Phosphoglucomutase 2 (PGM2) in Equus caballus [A0A3Q2GWI8]

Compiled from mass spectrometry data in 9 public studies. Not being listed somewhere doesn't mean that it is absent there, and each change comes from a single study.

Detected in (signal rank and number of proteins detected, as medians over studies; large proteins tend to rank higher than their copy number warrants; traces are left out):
- myofibroblasts  no. 170 of 3200 (1 study)
- endometrium  no. 200 of 2000 (1 study)
- common digital extensor tendon  no. 310 of 3800 (1 study)
- superficial digital flexor tendon  no. 370 of 4600 (1 study)
- deep digital flexor tendon  no. 360 of 3900 (1 study)
- uterine fluid  no. 180 of 360 (1 study)
- right ventricle  no. 870 of 4600 (1 study)
- right atrium  no. 810 of 3900 (2 studies, 780 to 840)
- articular cartilage  no. 790 of 3000 (1 study)
- left atrium  no. 810 of 3100 (3 studies, 640 to 890)
- left ventricle  no. 920 of 3600 (2 studies, 900 to 940)
- dental pulp  no. 560 of 880 (1 study)

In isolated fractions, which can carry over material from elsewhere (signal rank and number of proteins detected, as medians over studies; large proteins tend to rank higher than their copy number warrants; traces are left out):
- myofibroblasts, culture medium  no. 180 of 610 (1 study)